# VC_1621 – Agglutination protein, Vibrio cholerae

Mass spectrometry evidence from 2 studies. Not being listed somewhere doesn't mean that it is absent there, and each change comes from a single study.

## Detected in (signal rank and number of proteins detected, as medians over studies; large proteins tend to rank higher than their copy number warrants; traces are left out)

* cultured cells [#270 of 2200 (1 study)]

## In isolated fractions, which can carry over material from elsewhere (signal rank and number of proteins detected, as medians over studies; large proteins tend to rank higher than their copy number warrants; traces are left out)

* cultured cells, membranes [#260 of 1700 (1 study)]

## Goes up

* luxO and hapR double knockout vs luxO knockout, in Vibrio cholerae cells: 1.4x (n=4)

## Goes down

* rssP::kan mutant vs wild type, in isolated membrane fraction of Vibrio cholerae N16961 grown in LB broth: 6.5x (n=2)
* rpoN knockout vs wild type, in Vibrio cholerae cells: 1.4x (n=4)